Title: Proteome changes after mTOR inhibition with Torin in human cultured cells (FAM134C experiment) (1 to 232 of 931)

Human cultured cells from a FAM134C ER-phagy experiment were treated with the ATP-competitive mTOR inhibitor Torin and compared with DMSO-treated cells. Inhibiting mTOR blocks cap-dependent translation and anabolic programmes such as SREBP-driven lipid synthesis, and it induces autophagy.

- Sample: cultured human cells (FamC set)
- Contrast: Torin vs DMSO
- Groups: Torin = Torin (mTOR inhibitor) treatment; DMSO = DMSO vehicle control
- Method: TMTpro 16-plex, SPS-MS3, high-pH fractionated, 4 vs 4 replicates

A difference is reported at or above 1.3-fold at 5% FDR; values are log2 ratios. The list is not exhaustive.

Of 8238 proteins compared, 354 were higher and 577 lower in “Torin” than in “DMSO”.

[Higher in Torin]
Gene	Accession	Protein name	Log2 fold change	Replicates agreeing	q
PDCD4	Q53EL6	Programmed cell death protein 4	+1.9	4/4	4e-09
TXNIP	Q9H3M7	Thioredoxin-interacting protein	+1.4	4/4	3e-05
KISS1	Q15726	Metastasis-suppressor KiSS-1	+1.2	4/4	0.001
EIF4EBP1	Q13541	Eukaryotic translation initiation factor 4E-binding protein 1	+1.1	4/4	3e-05
REPS2	Q8NFH8	RalBP1-associated Eps domain-containing protein 2	+1.1	4/4	0.001
LIMD2	Q9BT23	LIM domain-containing protein 2	+1.0	4/4	0.0005
SAA1	P0DJI8	Serum amyloid A-1 protein	+1.0	4/4	6e-05
KLHL5	Q96PQ7	Kelch-like protein 5	+1.0	4/4	4e-06
COQ8A	Q8NI60	Atypical kinase COQ8A, mitochondrial	+1.0	4/4	8e-06
JMY	Q8N9B5	Junction-mediating and -regulatory protein	+1.0	4/4	0.0004
GMFG	O60234	Glia maturation factor gamma	+0.9	4/4	0.0004
BNIP3L	O60238	BCL2/adenovirus E1B 19 kDa protein-interacting protein 3-like	+0.9	4/4	0.001
UBE2E3	Q969T4	Ubiquitin-conjugating enzyme E2 E3	+0.9	4/4	0.008
AAMDC	Q9H7C9	Mth938 domain-containing protein	+0.9	4/4	0.0001
CAVIN2	O95810	Caveolae-associated protein 2	+0.9	4/4	6e-05
ACY1	Q03154	Aminoacylase-1	+0.9	4/4	7e-05
AFMID	Q63HM1	Kynurenine formamidase	+0.8	4/4	0.0002
RMI2	Q96E14	RecQ-mediated genome instability protein 2	+0.8	4/4	0.0004
S100A8	P05109	Protein S100-A8	+0.8	4/4	0.009
CCN2	P29279	CCN family member 2	+0.8	4/4	8e-06
IGFBP7	Q16270	Insulin-like growth factor-binding protein 7	+0.8	4/4	0.0008
MSRB2	Q9Y3D2	Methionine-R-sulfoxide reductase B2, mitochondrial	+0.8	4/4	6e-05
FBXL20	Q96IG2	F-box/LRR-repeat protein 20	+0.8	4/4	3e-05
RHEBL1	Q8TAI7	GTPase RhebL1	+0.8	4/4	0.01
HDAC5	Q9UQL6	Histone deacetylase 5	+0.8	4/4	0.0002
MAF1	Q9H063	Repressor of RNA polymerase III transcription MAF1 homolog	+0.8	4/4	0.0001
NDRG1	Q92597	Protein NDRG1	+0.8	4/4	6e-05
PDE5A	O76074	cGMP-specific 3',5'-cyclic phosphodiesterase	+0.8	4/4	2e-05
RPS6KA5	O75582	Ribosomal protein S6 kinase alpha-5	+0.8	4/4	0.0001
KLHL36	Q8N4N3	Kelch-like protein 36	+0.7	4/4	0.0004
GLRX	P35754	Glutaredoxin-1	+0.7	4/4	0.005
CLDN1	O95832	Claudin-1	+0.7	4/4	0.0007
CALCOCO1	Q9P1Z2	Calcium-binding and coiled-coil domain-containing protein 1	+0.7	4/4	2e-05
ZNF623	O75123	Zinc finger protein 623	+0.7	4/4	0.0002
GPX4	P36969	Phospholipid hydroperoxide glutathione peroxidase GPX4	+0.7	4/4	0.0002
F13A1	P00488	Coagulation factor XIII A chain	+0.7	4/4	0.03
NT5C	Q8TCD5	5'(3')-deoxyribonucleotidase, cytosolic type	+0.7	4/4	0.0002
ZNF408	Q9H9D4	Zinc finger protein 408	+0.7	4/4	0.002
PBLD	P30039	Phenazine biosynthesis-like domain-containing protein	+0.7	4/4	0.0009
HOXD9	P28356	Homeobox protein Hox-D9	+0.7	4/4	0.003
POSTN	Q15063	Periostin	+0.7	4/4	0.05
RBKS	Q9H477	Ribokinase	+0.7	4/4	0.001
STMN1	P16949	Stathmin	+0.7	4/4	0.0007
TPPP	O94811	Tubulin polymerization-promoting protein	+0.7	4/4	0.002
HECA	Q9UBI9	Headcase protein homolog	+0.7	4/4	7e-05
POLR3GL	Q9BT43	DNA-directed RNA polymerase III subunit RPC7-like	+0.7	4/4	0.002
PCDH1	Q08174	Protocadherin-1	+0.7	4/4	0.001
ACBD7	Q8N6N7	Acyl-CoA-binding domain-containing protein 7	+0.7	4/4	0.001
PHPT1	Q9NRX4	14 kDa phosphohistidine phosphatase	+0.7	4/4	0.01
H1-10	Q92522	Histone H1.10	+0.7	4/4	0.0009
IFIT2	P09913	Interferon-induced protein with tetratricopeptide repeats 2	+0.7	4/4	0.005
ECHDC3	Q96DC8	Enoyl-CoA hydratase domain-containing protein 3, mitochondrial	+0.7	4/4	0.0004
NEDD9	Q14511	Enhancer of filamentation 1	+0.7	4/4	0.009
ANXA8L1	Q5VT79	Annexin A8-like protein 1	+0.7	4/4	0.0005
RBBP9	O75884	Serine hydrolase RBBP9	+0.7	4/4	0.001
CDT1	Q9H211	DNA replication factor Cdt1	+0.7	4/4	0.004
CBX7	O95931	Chromobox protein homolog 7	+0.6	4/4	0.0006
GPX1	P07203	Glutathione peroxidase 1	+0.6	4/4	1e-05
SPIN3	Q5JUX0	Spindlin-3	+0.6	4/4	0.003
TGFB1I1	O43294	Transforming growth factor beta-1-induced transcript 1 protein	+0.6	4/4	0.0002
MTUS1	Q9ULD2	Microtubule-associated tumor suppressor 1	+0.6	4/4	7e-05
NRGN	Q92686	Neurogranin	+0.6	4/4	0.001
LZTFL1	Q9NQ48	Leucine zipper transcription factor-like protein 1	+0.6	4/4	0.0004
PKLR	P30613	Pyruvate kinase PKLR	+0.6	4/4	0.01
RIN3	Q8TB24	Ras and Rab interactor 3	+0.6	4/4	0.001
HMGB2	P26583	High mobility group protein B2	+0.6	4/4	7e-05
RPL10L	Q96L21	Ribosomal protein uL16-like	+0.6	4/4	0.002
TRAPPC6A	O75865	Trafficking protein particle complex subunit 6A	+0.6	4/4	0.001
ALDH6A1	Q02252	Methylmalonate-semialdehyde/malonate-semialdehyde dehydrogenase [acylating], mitochondrial	+0.6	4/4	0.0003
METTL26	Q96S19	Methyltransferase-like 26	+0.6	4/4	0.004
CYHR1	Q6ZMK1	Cysteine and histidine-rich protein 1	+0.6	4/4	0.01
MT2A	P02795	Metallothionein-2	+0.6	4/4	0.01
SH3BGRL	O75368	Adapter SH3BGRL	+0.6	4/4	0.01
TMEM45A	Q9NWC5	Transmembrane protein 45A	+0.6	4/4	0.0009
TCEAL4	Q96EI5	Transcription elongation factor A protein-like 4	+0.6	4/4	0.001
CHMP1B	Q7LBR1	Charged multivesicular body protein 1b	+0.6	4/4	0.0003
H1-2	P16403	Histone H1.2	+0.6	4/4	0.03
ZFYVE9	O95405	Zinc finger FYVE domain-containing protein 9	+0.6	4/4	0.007
ARRDC1	Q8N5I2	Arrestin domain-containing protein 1	+0.6	4/4	0.0001
MMP9	P14780	Matrix metalloproteinase-9	+0.6	4/4	0.003
PYCR3	Q53H96	Pyrroline-5-carboxylate reductase 3	+0.6	4/4	0.0008
ACOT1	Q86TX2	Acyl-coenzyme A thioesterase 1	+0.6	4/4	0.007
UBXN6	Q9BZV1	UBX domain-containing protein 6	+0.6	4/4	0.0002
AMIGO2	Q86SJ2	Amphoterin-induced protein 2	+0.6	4/4	6e-05
NBR1	Q14596	Next to BRCA1 gene 1 protein	+0.6	4/4	0.0001
ACTR1B	P42025	Beta-centractin	+0.6	4/4	0.001
GALT	P07902	Galactose-1-phosphate uridylyltransferase	+0.6	4/4	0.006
TSNARE1	Q96NA8	t-SNARE domain-containing protein 1	+0.6	4/4	0.001
TCEAL3	Q969E4	Transcription elongation factor A protein-like 3	+0.6	4/4	0.004
MDP1	Q86V88	Magnesium-dependent phosphatase 1	+0.6	4/4	0.0005
TRIM2	Q9C040	Tripartite motif-containing protein 2	+0.6	4/4	0.0007
Mgu	P10746	Uroporphyrinogen-III synthase	+0.6	4/4	0.001
ARPIN	Q7Z6K5	Arpin	+0.6	4/4	0.005
DHFR	P00374	Dihydrofolate reductase	+0.6	4/4	0.005
HAGH	Q16775	Hydroxyacylglutathione hydrolase, mitochondrial	+0.6	4/4	0.0001
HDDC3	Q8N4P3	Guanosine-3',5'-bis(diphosphate) 3'-pyrophosphohydrolase MESH1	+0.5	4/4	0.004
GIGYF1	O75420	GRB10-interacting GYF protein 1	+0.5	4/4	0.0001
NADK2	Q4G0N4	NAD kinase 2, mitochondrial	+0.5	4/4	0.0003
DNPH1	O43598	5-hydroxymethyl-dUMP N-hydrolase	+0.5	4/4	0.005
TP53I3	Q53FA7	Quinone oxidoreductase PIG3	+0.5	4/4	0.001
RCCD1	A6NED2	RCC1 domain-containing protein 1	+0.5	4/4	0.003
TUSC1	Q2TAM9	Tumor suppressor candidate gene 1 protein	+0.5	4/4	0.0009
S100A9	P06702	Protein S100-A9	+0.5	4/4	0.02
LYPLAL1	Q5VWZ2	Lysophospholipase-like protein 1	+0.5	4/4	0.001
ZNF362	Q5T0B9	Zinc finger protein 362	+0.5	4/4	0.004
ANXA4	P09525	Annexin A4	+0.5	4/4	0.002
CAV1	Q03135	Caveolin-1	+0.5	4/4	0.0008
DYSF	O75923	Dysferlin	+0.5	4/4	0.0006
ZBTB8OS	Q8IWT0	Protein archease	+0.5	4/4	0.03
CAPG	P40121	Macrophage-capping protein	+0.5	4/4	0.002
TRPT1	Q86TN4	tRNA 2'-phosphotransferase 1	+0.5	4/4	0.001
COQ4	Q9Y3A0	Ubiquinone biosynthesis protein COQ4 homolog, mitochondrial	+0.5	4/4	0.0003
MAP3K3	Q99759	Mitogen-activated protein kinase kinase kinase 3	+0.5	4/4	0.005
ARHGEF28	Q8N1W1	Rho guanine nucleotide exchange factor 28	+0.5	4/4	0.0008
MUTYH	Q9UIF7	Adenine DNA glycosylase	+0.5	4/4	0.005
H3-7	Q5TEC6	Histone H3-7	+0.5	4/4	0.009

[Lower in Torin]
Symbol	Protein id	Protein	Log2 fold change	Replicates agreeing	q
HMGCR	P04035	3-hydroxy-3-methylglutaryl-coenzyme A reductase	-1.7	4/4	4e-07
SLC1A3	P43003	Excitatory amino acid transporter 1	-1.6	4/4	4e-05
AEN	Q8WTP8	Apoptosis-enhancing nuclease	-1.5	4/4	1e-06
DNAJC15	Q9Y5T4	DnaJ homolog subfamily C member 15	-1.4	4/4	6e-06
FDFT1	P37268	Squalene synthase	-1.4	4/4	1e-06
GABARAPL2	P60520	Gamma-aminobutyric acid receptor-associated protein-like 2	-1.4	4/4	4e-07
GABARAP	O95166	Gamma-aminobutyric acid receptor-associated protein	-1.2	4/4	3e-05
TIMM17A	Q99595	Mitochondrial import inner membrane translocase subunit Tim17-A	-1.2	4/4	3e-06
SCD	O00767	Stearoyl-CoA desaturase	-1.2	4/4	0.001
ANO10	Q9NW15	Anoctamin-10	-1.2	4/4	1e-05
MAP1LC3B	Q9GZQ8	Microtubule-associated protein 1 light chain 3 beta	-1.1	4/4	3e-06
MSMO1	Q15800	Methylsterol monooxygenase 1	-1.1	4/4	2e-05
CCNF	P41002	Cyclin-F	-1.1	4/4	3e-05
FADS2	O95864	Acyl-CoA 6-desaturase	-1.1	4/4	3e-06
GALNT10	Q86SR1	Polypeptide N-acetylgalactosaminyltransferase 10	-1.1	4/4	2e-05
ASPHD1	Q5U4P2	Aspartate beta-hydroxylase domain-containing protein 1	-1.0	4/4	0.0003
UBE2S	Q16763	Ubiquitin-conjugating enzyme E2 S	-1.0	4/4	2e-05
FAR1	Q8WVX9	Fatty acyl-CoA reductase 1	-1.0	4/4	6e-06
SLC7A2	P52569	Cationic amino acid transporter 2	-1.0	4/4	6e-06
TIMM8B	Q9Y5J9	Mitochondrial import inner membrane translocase subunit Tim8 B	-1.0	4/4	4e-05
NOPCHAP1	Q8N5I9	NOP protein chaperone 1	-1.0	4/4	5e-05
ZFAND5	O76080	AN1-type zinc finger protein 5	-1.0	4/4	3e-05
ATL2	Q8NHH9	Atlastin-2	-1.0	4/4	3e-06
SMTN	P53814	Smoothelin	-1.0	4/4	3e-06
CENPE	Q02224	Centromere-associated protein E	-0.9	4/4	1e-06
CCNB1	P14635	G2/mitotic-specific cyclin-B1	-0.9	4/4	4e-06
SP140	Q13342	Nuclear body protein SP140	-0.9	4/4	0.0008
HMGCS1	Q01581	Hydroxymethylglutaryl-CoA synthase, cytoplasmic	-0.9	4/4	0.0001
CDC20	Q12834	Cell division cycle protein 20 homolog	-0.9	4/4	3e-06
TOR1AIP2	Q8NFQ8	Torsin-1A-interacting protein 2	-0.9	4/4	2e-05
MYO10	Q9HD67	Unconventional myosin-X	-0.9	4/4	0.0001
CLPTM1	O96005	Putative lipid scramblase CLPTM1	-0.9	4/4	3e-06
TNFSF9	P41273	Tumor necrosis factor ligand superfamily member 9	-0.9	4/4	0.0003
RDH11	Q8TC12	Retinol dehydrogenase 11	-0.9	4/4	2e-05
DHCR24	Q15392	Delta(24)-sterol reductase	-0.9	4/4	1e-05
ANKRD52	Q8NB46	Serine/threonine-protein phosphatase 6 regulatory ankyrin repeat subunit C	-0.9	4/4	6e-06
SC5D	O75845	Lathosterol oxidase	-0.9	4/4	3e-05
SAR1B	Q9Y6B6	Small COPII coat GTPase SAR1B	-0.9	4/4	0.0003
DNAJB14	Q8TBM8	DnaJ homolog subfamily B member 14	-0.9	4/4	5e-05
GPAT3	Q53EU6	Glycerol-3-phosphate acyltransferase 3	-0.9	4/4	6e-06
FAM241B	Q96D05	Protein FAM241B	-0.9	4/4	4e-05
HSBP1	O75506	Heat shock factor-binding protein 1	-0.9	4/4	0.002
OBI1	Q5W0B1	ORC ubiquitin ligase 1	-0.9	4/4	6e-06
UBE2J2	Q8N2K1	Ubiquitin-conjugating enzyme E2 J2	-0.8	4/4	0.0001
HMOX2	P30519	Heme oxygenase 2	-0.8	4/4	2e-05
RNF26	Q9BY78	E3 ubiquitin-protein ligase RNF26	-0.8	4/4	0.008
TNFRSF12A	Q9NP84	Tumor necrosis factor receptor superfamily member 12A	-0.8	4/4	0.0003
TTLL4	Q14679	Tubulin monoglutamylase TTLL4	-0.8	4/4	0.0004
PLK1	P53350	Serine/threonine-protein kinase PLK1	-0.8	4/4	3e-06
RRN3	Q9NYV6	RNA polymerase I-specific transcription initiation factor RRN3	-0.8	4/4	4e-05
POR	P16435	NADPH--cytochrome P450 reductase	-0.8	4/4	0.0002
SOAT1	P35610	Sterol O-acyltransferase 1	-0.8	4/4	2e-05
DNAJB12	Q9NXW2	DnaJ homolog subfamily B member 12	-0.8	4/4	2e-05
IPPK	Q9H8X2	Inositol-pentakisphosphate 2-kinase	-0.8	4/4	0.0002
ALAS1	P13196	5-aminolevulinate synthase, non-specific, mitochondrial	-0.8	4/4	2e-05
TACC1	O75410	Transforming acidic coiled-coil-containing protein 1	-0.8	4/4	8e-06
CDC6	Q99741	Cell division control protein 6 homolog	-0.8	4/4	0.0005
TMUB1	Q9BVT8	Transmembrane and ubiquitin-like domain-containing protein 1	-0.8	4/4	0.0004
MICA	Q29983	MHC class I polypeptide-related sequence A	-0.8	4/4	0.002
HLA-E	P13747	HLA class I histocompatibility antigen, alpha chain E	-0.8	4/4	0.0001
CCND2	P30279	G1/S-specific cyclin-D2	-0.8	4/4	3e-05
MKLN1	Q9UL63	Muskelin	-0.8	4/4	5e-06
GNL3L	Q9NVN8	Guanine nucleotide-binding protein-like 3-like protein	-0.8	4/4	3e-06
LPCAT1	Q8NF37	Lysophosphatidylcholine acyltransferase 1	-0.8	4/4	4e-05
DNAJA1	P31689	DnaJ homolog subfamily A member 1	-0.8	4/4	7e-06
RNF10	Q8N5U6	E3 ubiquitin-protein ligase RNF10	-0.8	4/4	0.02
ECD	O95905	Protein ecdysoneless homolog	-0.8	4/4	2e-05
MCL1	Q07820	Induced myeloid leukemia cell differentiation protein Mcl-1	-0.8	4/4	0.0002
CYP51A1	Q16850	Lanosterol 14-alpha demethylase	-0.8	4/4	3e-05
KIF20B	Q96Q89	Kinesin-like protein KIF20B	-0.8	4/4	2e-05
DEGS1	O15121	Sphingolipid delta(4)-desaturase DES1	-0.8	4/4	0.0003
FKBP14	Q9NWM8	Peptidyl-prolyl cis-trans isomerase FKBP14	-0.7	4/4	0.0002
SAR1A	Q9NR31	Small COPII coat GTPase SAR1A	-0.7	4/4	0.0002
MLLT11	Q13015	Protein AF1q	-0.7	4/4	0.0003
SPARC	P09486	SPARC	-0.7	4/4	3e-05
ESRRA	P11474	Steroid hormone receptor ERR1	-0.7	4/4	0.0003
TMX2	Q9Y320	Thioredoxin-related transmembrane protein 2	-0.7	4/4	9e-05
AURKA	O14965	Aurora kinase A	-0.7	4/4	4e-05
HMOX1	P09601	Heme oxygenase 1	-0.7	4/4	2e-05
LDLR	P01130	Low-density lipoprotein receptor	-0.7	4/4	0.0001
CHST4	Q8NCG5	Carbohydrate sulfotransferase 4	-0.7	4/4	0.001
MAGEA12	P43365	Melanoma-associated antigen 12	-0.7	4/4	0.0008
TPGS1	Q6ZTW0	Tubulin polyglutamylase complex subunit 1	-0.7	4/4	0.001
TWSG1	Q9GZX9	Twisted gastrulation protein homolog 1	-0.7	4/4	6e-05
CHKA	P35790	Choline kinase alpha	-0.7	4/4	0.0007
CGAS	Q8N884	Cyclic GMP-AMP synthase	-0.7	4/4	2e-05
MMGT1	Q8N4V1	ER membrane protein complex subunit 5	-0.7	4/4	0.0002
TMEM33	P57088	Transmembrane protein 33	-0.7	4/4	8e-05
RAB30	Q15771	Ras-related protein Rab-30	-0.7	4/4	0.0002
SEC62	Q99442	Translocation protein SEC62	-0.7	4/4	6e-05
PRAME	P78395	Melanoma antigen preferentially expressed in tumors	-0.7	4/4	3e-05
REEP4	Q9H6H4	Receptor expression-enhancing protein 4	-0.7	4/4	3e-05
LPIN1	Q14693	Phosphatidate phosphatase LPIN1	-0.7	4/4	4e-05
ASB3	Q9Y575	Ankyrin repeat and SOCS box protein 3	-0.7	4/4	0.0002
AUP1	Q9Y679	Lipid droplet-regulating VLDL assembly factor AUP1	-0.7	4/4	2e-05
ETNK1	Q9HBU6	Ethanolamine kinase 1	-0.7	4/4	0.0002
CA12	O43570	Carbonic anhydrase 12	-0.7	4/4	0.0009
NSDHL	Q15738	Sterol-4-alpha-carboxylate 3-dehydrogenase, decarboxylating	-0.7	4/4	0.0004
LNPK	Q9C0E8	Endoplasmic reticulum junction formation protein lunapark	-0.7	4/4	7e-05
TNC	P24821	Tenascin	-0.7	4/4	7e-05
CLCC1	Q96S66	Chloride channel CLIC-like protein 1	-0.7	4/4	6e-05
YIF1B	Q5BJH7	Protein YIF1B	-0.7	4/4	0.0002
CGRRF1	Q99675	Cell growth regulator with RING finger domain protein 1	-0.7	4/4	0.003
REEP3	Q6NUK4	Receptor expression-enhancing protein 3	-0.7	4/4	3e-05
MCRIP2	Q9BUT9	MAPK regulated corepressor interacting protein 2	-0.7	4/4	0.001
SNAPC3	Q92966	snRNA-activating protein complex subunit 3	-0.7	4/4	0.001
ANLN	Q9NQW6	Anillin	-0.7	4/4	0.0002
ABHD6	Q9BV23	Monoacylglycerol lipase ABHD6	-0.7	4/4	4e-05
RAB18	Q9NP72	Ras-related protein Rab-18	-0.7	4/4	3e-05
WFS1	O76024	Wolframin	-0.7	4/4	0.003
NID1	P14543	Nidogen-1	-0.7	4/4	0.008
SLC27A4	Q6P1M0	Long-chain fatty acid transport protein 4	-0.7	4/4	6e-05
ZNF593	O00488	Zinc finger protein 593	-0.7	4/4	7e-05
SLC19A1	P41440	Reduced folate transporter	-0.7	4/4	0.0001
EIF2AK3	Q9NZJ5	Eukaryotic translation initiation factor 2-alpha kinase 3	-0.7	4/4	0.002
EID2	Q8N6I1	EP300-interacting inhibitor of differentiation 2	-0.7	4/4	0.0008

Known targets held down by mTOR signalling rise, including PDCD4, 4E-BP1 and MAF1, together with the mitophagy receptor BNIP3L. SREBP-dependent enzymes of sterol and fatty acid synthesis fall (HMGCR, HMGCS1, squalene synthase, MSMO1, SCD, FADS2), as do mitotic proteins such as cyclin B1, CDC20 and CENPE. Lower LC3B and GABARAP levels fit with faster autophagic turnover of these proteins.